## Oryza sativa PXG Peroxygenase [Q7FAX1]

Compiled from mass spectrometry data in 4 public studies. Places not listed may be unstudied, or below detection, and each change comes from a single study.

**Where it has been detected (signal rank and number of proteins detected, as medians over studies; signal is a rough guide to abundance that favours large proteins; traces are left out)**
  seed — no. 770 of 6000 (1 study)
  anther — no. 810 of 1700 (1 study)
  leaf — no. 3400 of 7500 (1 study)

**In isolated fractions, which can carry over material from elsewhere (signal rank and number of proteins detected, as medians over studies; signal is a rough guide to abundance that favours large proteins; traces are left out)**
  mature grain, starch granules — no. 350 of 1200 (1 study)

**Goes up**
  150 mM NaCl (12 h) vs untreated, in leaves of two-week-old hydroponically grown rice plants: 1.8-fold (n=3)

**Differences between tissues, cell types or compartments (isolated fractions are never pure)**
  seed vs leaf, in Oryza sativa: 29-fold higher (n=3)